**SAOUHSC_01105, succinate dehydrogenase in Staphylococcus aureus [Q2FZC7]**

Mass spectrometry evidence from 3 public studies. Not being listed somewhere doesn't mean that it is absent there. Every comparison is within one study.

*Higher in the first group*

• A549 cell infection environment vs TSB medium [ciprofloxacin-resistant Staphylococcus aureus (strain NCTC 8325 background)]: 2.5x (n=3)
• A549 cell infection environment vs TSB medium [ciprofloxacin-sensitive Staphylococcus aureus (strain NCTC 8325 background)]: 1.8x (n=3)
• TiO2 nanotube surface vs plain 3D-printed titanium surface [Staphylococcus aureus NCTC 8325 bacteria adhered to 3D-printed Ti-6Al-4V ELI surfaces for 8 h]: 1.7x (n=3)

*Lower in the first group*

• 3.13 µM I16 vs DMSO, exponential phase [Staphylococcus aureus NCTC 8325 cultures in exponential growth phase]: 1.8x (n=3)
• 3.13 µM I16 vs DMSO, stationary phase [Staphylococcus aureus NCTC 8325 cultures in stationary growth phase]: 1.7x (n=3)